## Acp62F – Accessory gland protein Acp62F, Drosophila melanogaster [O46202]

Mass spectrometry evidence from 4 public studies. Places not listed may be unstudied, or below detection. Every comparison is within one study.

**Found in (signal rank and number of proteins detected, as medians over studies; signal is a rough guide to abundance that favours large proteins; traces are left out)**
female reproductive tract | no. 22 of 1700 (1 study)
male accessory gland | no. 220 of 1500 (1 study)
whole body | no. 440 of 4300 (2 studies, 180 to 710)
testis | no. 2000 of 5700 (1 study)